# slc2a1b Solute carrier family 2 member 1b in Danio rerio [F1R0Q1]

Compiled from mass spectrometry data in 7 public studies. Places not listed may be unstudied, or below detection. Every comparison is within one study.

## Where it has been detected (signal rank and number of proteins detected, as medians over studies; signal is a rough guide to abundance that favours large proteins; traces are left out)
  heart ventricle; no. 240 of 440 (1 study)
  PAC2 cells; no. 1100 of 6400 (1 study)
  ventricle; no. 1100 of 5000 (1 study)
  atrium; no. 1200 of 5300 (1 study)
  eye; no. 930 of 2700 (1 study)
  heart atrium; no. 520 of 830 (1 study)
  larva; no. 2700 of 6000 (1 study)

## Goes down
  day 28 (late stationary phase) vs day 4 (early exponential phase) — zebrafish PAC2 embryonic cell line cultured cells — 1.8-fold (n=3)
  day 18 (early stationary phase) vs day 7 (mid-exponential phase) — zebrafish PAC2 embryonic cell line cultured cells — 3-fold (n=3)

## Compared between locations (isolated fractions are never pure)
  lens nucleus vs lens cortex — lens of adult wild-type AB zebrafish — 1.9-fold higher (n=3)